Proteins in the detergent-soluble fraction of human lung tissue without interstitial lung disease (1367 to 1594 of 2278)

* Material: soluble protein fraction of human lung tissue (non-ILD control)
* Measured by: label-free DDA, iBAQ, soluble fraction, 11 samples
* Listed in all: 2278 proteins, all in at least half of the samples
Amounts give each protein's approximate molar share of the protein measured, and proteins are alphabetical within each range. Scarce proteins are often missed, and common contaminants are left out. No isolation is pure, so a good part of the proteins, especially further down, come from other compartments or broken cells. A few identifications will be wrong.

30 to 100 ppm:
gene_name,name,known_location
NOMO3,BOS complex subunit NOMO3,endoplasmic reticulum

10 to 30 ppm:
gene,protein_name,known_location
ABHD10,"Palmitoyl-protein thioesterase ABHD10, mitochondrial",mitochondrion
ACBD3,Golgi resident protein GCP60,Golgi and mitochondrion
ACOT1,Acyl-coenzyme A thioesterase 1,cytoplasm and cytosol
ACP1,Low molecular weight phosphotyrosine protein phosphatase,cytoplasm
ACSL5,Long-chain-fatty-acid--CoA ligase 5,mitochondrion and endoplasmic reticulum
ACSS2,"Acetyl-coenzyme A synthetase, cytoplasmic",cytoplasm and cytosol
ACTR1B,Beta-centractin,cytoplasm and cytoskeleton
ADAM10,Disintegrin and metalloproteinase domain-containing protein 10,cell membrane and Golgi
ADPRS,ADP-ribosylhydrolase ARH3,nucleus and cytoplasm
ADRM1,Proteasomal ubiquitin receptor ADRM1,cytoplasm and nucleus
AIMP2,Aminoacyl tRNA synthase complex-interacting multifunctional protein 2,cytoplasm and cytosol
ALDH1B1,"Aldehyde dehydrogenase X, mitochondrial",mitochondrion
ANK1,Ankyrin-1,cytoplasm and cytoskeleton
AP1G1,AP-1 complex subunit gamma-1,Golgi and cytoplasmic vesicle
AP1M1,AP-1 complex subunit mu-1,Golgi and cytoplasmic vesicle
APOA4,Apolipoprotein A-IV,secreted
APOC3,Apolipoprotein C-III,secreted
APOL2,Apolipoprotein L2,cytoplasm
APPL1,DCC-interacting protein 13-alpha,early endosome membrane and nucleus
ATP6V1H,V-type proton ATPase subunit H,cytoplasmic vesicle and clathrin-coated vesicle membrane
BCAP29,B-cell receptor-associated protein 29,endoplasmic reticulum
BCL2L1,Bcl-2-like protein 1,mitochondrion and cytoplasmic vesicle
BST1,ADP-ribosyl cyclase/cyclic ADP-ribose hydrolase 2,cell membrane
BZW1,eIF5-mimic protein 2,
C11orf54,Ester hydrolase C11orf54,nucleus and cytoplasm
C1R,Complement C1r subcomponent,secreted and cell surface
C1S,Complement C1s subcomponent,secreted and cell surface
C7,Complement component C7,secreted and target cell membrane
C8G,Complement component C8 gamma chain,secreted and target cell membrane
CAMK2D,Calcium/calmodulin-dependent protein kinase type II subunit delta,cell membrane and sarcolemma
CAPRIN1,Caprin-1,cytoplasm and cytoplasmic ribonucleoprotein granule
CBX5,Chromobox protein homolog 5,nucleus and chromosome
CCAR2,Cell cycle and apoptosis regulator protein 2,nucleus and cytoplasm
CDH1,Cadherin-1,cell junction and adherens junction
CDH5,Cadherin-5,cell junction and adherens junction
CDS2,Phosphatidate cytidylyltransferase 2,endoplasmic reticulum
CFHR1,Complement factor H-related protein 1,secreted
CHID1,Chitinase domain-containing protein 1,secreted and lysosome
CLTB,Clathrin light chain B,cytoplasmic vesicle membrane and membrane
COPS3,COP9 signalosome complex subunit 3,cytoplasm and nucleus
COPS5,COP9 signalosome complex subunit 5,cytoplasm and cytosol
COX5A,"Cytochrome c oxidase subunit 5A, mitochondrial",mitochondrion
CSK,Tyrosine-protein kinase CSK,cytoplasm and cell membrane
CSRP2,Cysteine and glycine-rich protein 2,nucleus
CYP51A1,Lanosterol 14-alpha demethylase,endoplasmic reticulum and microsome membrane
DHX15,ATP-dependent RNA helicase DHX15,nucleus and nucleolus
DNAJB11,DnaJ homolog subfamily B member 11,endoplasmic reticulum
DPM1,Dolichol-phosphate mannosyltransferase subunit 1,endoplasmic reticulum
DYNC1LI2,Cytoplasmic dynein 1 light intermediate chain 2,cytoplasm and cytoskeleton
EEF1E1,Eukaryotic translation elongation factor 1 epsilon-1,cytoplasm and cytosol
EFTUD2,116 kDa U5 small nuclear ribonucleoprotein component,nucleus
EIF3I,Eukaryotic translation initiation factor 3 subunit I,cytoplasm
EIF3J,Eukaryotic translation initiation factor 3 subunit J,cytoplasm
EIF3K,Eukaryotic translation initiation factor 3 subunit K,nucleus and cytoplasm
EIF4A3,Eukaryotic initiation factor 4A-III,nucleus and cytoplasm
EIF4E,Eukaryotic translation initiation factor 4E,cytoplasm and p-body
EIF4G1,Eukaryotic translation initiation factor 4 gamma 1,cytoplasm and nucleus
EML1,Echinoderm microtubule-associated protein-like 1,cytoplasm and perinuclear region
ENDOD1,Endonuclease domain-containing 1 protein,secreted
ENOPH1,Enolase-phosphatase E1,cytoplasm and nucleus
ENPEP,Glutamyl aminopeptidase,cell membrane
EPB41,Protein 4.1,cytoplasm and cytoskeleton
EPRS1,Bifunctional glutamate/proline--tRNA ligase,cytoplasm and cytosol
EPS15,Epidermal growth factor receptor substrate 15,cytoplasm and cell membrane
ERO1A,ERO1-like protein alpha,endoplasmic reticulum and Golgi
ETHE1,"Persulfide dioxygenase ETHE1, mitochondrial",cytoplasm and nucleus
EVL,Ena/VASP-like protein,cytoplasm and cytoskeleton
FAHD1,"Oxaloacetate tautomerase FAHD1, mitochondrial",mitochondrion and cytoplasm
FAM98B,Protein FAM98B,nucleus and cytoplasm
FBXO7,F-box only protein 7,cytoplasm and nucleus
FLII,Protein flightless-1 homolog,nucleus and cytoplasm
FMOD,Fibromodulin,secreted and extracellular space
FN3KRP,Ketosamine-3-kinase,
FOLR2,Folate receptor beta,cell membrane and secreted
FUCA1,Tissue alpha-L-fucosidase,lysosome
GALK1,Galactokinase,
GART,Trifunctional purine biosynthetic protein adenosine-3,
GCHFR,GTP cyclohydrolase 1 feedback regulatory protein,nucleus and cytoplasm
GDPD3,Lysophospholipase D GDPD3,membrane and cytoplasm
GIMAP1,GTPase IMAP family member 1,endoplasmic reticulum and Golgi
GLS,"Glutaminase kidney isoform, mitochondrial",mitochondrion and cytoplasm
GMPPA,Mannose-1-phosphate guanylyltransferase regulatory subunit alpha,cytoplasm
GMPR2,GMP reductase 2,
GNB4,Guanine nucleotide-binding protein subunit beta-4,
GOT1,"Aspartate aminotransferase, cytoplasmic",cytoplasm
GPS1,COP9 signalosome complex subunit 1,cytoplasm and nucleus
GRN,Progranulin,secreted and lysosome
HARS1,"Histidine--tRNA ligase, cytoplasmic",cytoplasm
HEBP1,Heme-binding protein 1,cytoplasm
HIBCH,"3-hydroxyisobutyryl-CoA hydrolase, mitochondrial",mitochondrion
HINT2,Adenosine 5'-monophosphoramidase HINT2,mitochondrion
HLA-DMB,"HLA class II histocompatibility antigen, DM beta chain",late endosome membrane and lysosome
HMGCL,"Hydroxymethylglutaryl-CoA lyase, mitochondrial",mitochondrion and peroxisome
HMGN5,High mobility group nucleosome-binding domain-containing protein 5,nucleus
HNRNPH2,Heterogeneous nuclear ribonucleoprotein H2,nucleus and nucleoplasm
IARS2,"Isoleucine--tRNA ligase, mitochondrial",mitochondrion
IFIT3,Interferon-induced protein with tetratricopeptide repeats 3,cytoplasm and mitochondrion
IMPDH2,Inosine-5'-monophosphate dehydrogenase 2,cytoplasm and nucleus
IPO5,Importin-5,cytoplasm and nucleus
IQGAP2,Ras GTPase-activating-like protein IQGAP2,
ISOC2,Isochorismatase domain-containing protein 2,cytoplasm and nucleus
ITGA6,Integrin alpha-6,cell membrane
ITGB5,Integrin beta-5,cell membrane
JUP,Junction plakoglobin,cell junction and adherens junction
KDSR,3-ketodihydrosphingosine reductase,endoplasmic reticulum
KLC1,Kinesin light chain 1,cell projection and growth cone
KPNA4,Importin subunit alpha-3,cytoplasm and nucleus
LBP,Lipopolysaccharide-binding protein,secreted and cytoplasmic granule membrane
LBR,Delta(14)-sterol reductase LBR,nucleus and endoplasmic reticulum
LMO7,LIM domain only protein 7,
LMOD1,Leiomodin-1,cytoplasm and myofibril
LRRC57,Leucine-rich repeat-containing protein 57,membrane
LSS,Lanosterol synthase,endoplasmic reticulum
LTBP2,Latent-transforming growth factor beta-binding protein 2,secreted and extracellular space
MACF1,"Microtubule-actin cross-linking factor 1, isoforms 1/2/3/4/5",cytoplasm and cytoskeleton
MB,Myoglobin,cytoplasm and sarcoplasm
MBOAT7,Membrane-bound acylglycerophosphatidylinositol O-acyltransferase MBOAT7,endoplasmic reticulum
MCTS1,Malignant T-cell-amplified sequence 1,cytoplasm
MFGE8,Lactadherin,membrane and secreted
MGLL,Monoglyceride lipase,cytoplasm and cytosol
MMP8,Neutrophil collagenase,cytoplasmic granule and secreted
MOGS,Mannosyl-oligosaccharide glucosidase,endoplasmic reticulum
MTDH,Protein LYRIC,endoplasmic reticulum and nucleus
MTHFD1,"C-1-tetrahydrofolate synthase, cytoplasmic",cytoplasm
NACA,"Nascent polypeptide-associated complex subunit alpha, muscle-specific form",cytoplasm and nucleus
NAP1L4,Nucleosome assembly protein 1-like 4,nucleus and cytoplasm
NCF2,Neutrophil cytosol factor 2,cytoplasm
NDUFA10,"NADH dehydrogenase [ubiquinone] 1 alpha subcomplex subunit 10, mitochondrial",mitochondrion
NDUFA9,"NADH dehydrogenase [ubiquinone] 1 alpha subcomplex subunit 9, mitochondrial",mitochondrion
NDUFS1,"NADH-ubiquinone oxidoreductase 75 kDa subunit, mitochondrial",mitochondrion
NDUFS2,"NADH dehydrogenase [ubiquinone] iron-sulfur protein 2, mitochondrial",mitochondrion
NDUFV1,"NADH dehydrogenase [ubiquinone] flavoprotein 1, mitochondrial",mitochondrion
NDUFV2,"NADH dehydrogenase [ubiquinone] flavoprotein 2, mitochondrial",mitochondrion
NEXN,Nexilin,cytoplasm and cytoskeleton
NHERF1,Na(+)/H(+) exchange regulatory cofactor NHE-RF1,cytoplasm and apical cell membrane
NIPSNAP2,Protein NipSnap homolog 2,mitochondrion
NIT1,Deaminated glutathione amidase,mitochondrion and cytoplasm
NUCB1,Nucleobindin-1,Golgi and cytoplasm
NUCB2,Nucleobindin-2,Golgi and membrane
OCIAD1,OCIA domain-containing protein 1,endosome
OXSR1,Serine/threonine-protein kinase OSR1,cytoplasm
PACSIN2,Protein kinase C and casein kinase substrate in neurons protein 2,cytoplasm and cytoskeleton
PAIP1,Polyadenylate-binding protein-interacting protein 1,cytoplasm
PAK2,Serine/threonine-protein kinase PAK 2,cytoplasm and nucleus
PALLD,Palladin,cytoplasm and cytoskeleton
PALM2AKAP2,PALM2-AKAP2 fusion protein,apical cell membrane
PAPSS2,Bifunctional 3'-phosphoadenosine 5'-phosphosulfate synthase 2,
PARP1,Poly [ADP-ribose] polymerase 1,chromosome and nucleus
PCNA,Proliferating cell nuclear antigen,nucleus
PDIA5,Protein disulfide-isomerase A5,endoplasmic reticulum
PEX11B,Peroxisomal membrane protein 11B,peroxisome
PFDN2,Prefoldin subunit 2,nucleus and cytoplasm
PFDN5,Prefoldin subunit 5,nucleus and cytoplasm
PIP4K2A,Phosphatidylinositol 5-phosphate 4-kinase type-2 alpha,cell membrane and nucleus
PITPNA,Phosphatidylinositol transfer protein alpha isoform,cytoplasm and nucleus
PLBD1,Phospholipase B-like 1,lysosome
PLPP3,Phospholipid phosphatase 3,cell membrane and basolateral cell membrane
PPM1A,Protein phosphatase 1A,nucleus and cytoplasm
PPP2R5A,Serine/threonine-protein phosphatase 2A 56 kDa regulatory subunit alpha isoform,cytoplasm and nucleus
PPP3CA,Protein phosphatase 3 catalytic subunit alpha,cytoplasm and cell membrane
PPP5C,Serine/threonine-protein phosphatase 5,nucleus and cytoplasm
PRCP,Lysosomal Pro-X carboxypeptidase,lysosome
PREP,Prolyl endopeptidase,cytoplasm
PRKG1,cGMP-dependent protein kinase 1,cytoplasm
PRNP,Major prion protein,cell membrane and Golgi
PSMB6,Proteasome subunit beta type-6,cytoplasm and nucleus
PSMC1,26S proteasome regulatory subunit 4,cytoplasm and nucleus
PSME3,Proteasome activator complex subunit 3,nucleus and cytoplasm
PSPC1,Paraspeckle component 1,nucleus and nucleolus
PUDP,Pseudouridine-5'-phosphatase,
QARS1,Glutamine--tRNA ligase,cytoplasm and cytosol
RAB32,Ras-related protein Rab-32,mitochondrion and cytoplasmic vesicle
RBM25,RNA-binding protein 25,nucleus and cytoplasm
RENBP,N-acylglucosamine 2-epimerase,
RFTN1,Raftlin,cell membrane and cytoplasm
RHD,Blood group Rh(D) polypeptide,cell membrane
RMDN1,Regulator of microtubule dynamics protein 1,cytoplasm and cytoskeleton
RMDN3,Regulator of microtubule dynamics protein 3,mitochondrion and cytoplasm
RRAGC,Ras-related GTP-binding protein C,cytoplasm and nucleus
SAFB,Scaffold attachment factor B1,nucleus
SAMM50,Sorting and assembly machinery component 50 homolog,mitochondrion and cytoplasm
SAR1B,Small COPII coat GTPase SAR1B,endoplasmic reticulum and Golgi
SBDS,Ribosome maturation protein SBDS,cytoplasm and nucleus
SCGB3A1,Secretoglobin family 3A member 1,secreted
SEC24C,Protein transport protein Sec24C,cytoplasmic vesicle and copii-coated vesicle membrane
SEC31A,Protein transport protein Sec31A,cytoplasm and cytoplasmic vesicle
SEPTIN8,Septin-8,cytoplasm and cytoskeleton
SERPINF2,Alpha-2-antiplasmin,secreted
SF3A3,Splicing factor 3A subunit 3,nucleus
SF3B1,Splicing factor 3B subunit 1,nucleus
SFXN1,Sideroflexin-1,mitochondrion
SGCD,Delta-sarcoglycan,cell membrane and sarcolemma
SLC1A5,Neutral amino acid transporter B(0),cell membrane and melanosome
SLC2A3,"Solute carrier family 2, facilitated glucose transporter member 3",cell membrane and perikaryon
SMS,Spermine synthase,
SNRNP200,U5 small nuclear ribonucleoprotein 200 kDa helicase,nucleus
SNU13,NHP2-like protein 1,nucleus and nucleolus
SNX6,Sorting nexin-6,early endosome and early endosome membrane
SPON1,Spondin-1,secreted and extracellular space
STXBP3,Syntaxin-binding protein 3,cytoplasm and cytosol
SUN2,SUN domain-containing protein 2,nucleus and endosome membrane
SYNJ2BP,Synaptojanin-2-binding protein,mitochondrion
SYNM,Synemin,cytoplasm and cytoskeleton
TBXAS1,Thromboxane-A synthase,endoplasmic reticulum
TCEAL3,Transcription elongation factor A protein-like 3,nucleus
THUMPD1,THUMP domain-containing protein 1,
TJP1,Tight junction protein 1,cell membrane and cell junction
TM9SF3,Transmembrane 9 superfamily member 3,membrane
TMED1,Transmembrane emp24 domain-containing protein 1,cell membrane and endoplasmic reticulum
TMEM30A,Cell cycle control protein 50A,membrane and cell membrane
TNXB,Tenascin-X,secreted and extracellular space
TOGARAM2,TOG array regulator of axonemal microtubules protein 2,
TOM1,Target of Myb1 membrane trafficking protein,cytoplasm and endosome membrane
TOR1AIP1,Torsin-1A-interacting protein 1,nucleus
TRA2A,Transformer-2 protein homolog alpha,nucleus
TSNAX,Translin-associated protein X,cytoplasm and perinuclear region
TSPAN14,Tetraspanin-14,cell membrane
UBA2,SUMO-activating enzyme subunit 2,cytoplasm and nucleus
UBA3,NEDD8-activating enzyme E1 catalytic subunit,
UBE2I,SUMO-conjugating enzyme UBC9,nucleus and cytoplasm
UGDH,UDP-glucose 6-dehydrogenase,
VAPB,Vesicle-associated membrane protein-associated protein B/C,endoplasmic reticulum
VARS1,Valine--tRNA ligase,
VPS26B,Vacuolar protein sorting-associated protein 26B,cytoplasm and membrane
VTA1,Vacuolar protein sorting-associated protein VTA1 homolog,cytoplasm and endosome membrane
WDFY1,WD repeat and FYVE domain-containing protein 1,early endosome
WFS1,Wolframin,endoplasmic reticulum and cytoplasmic vesicle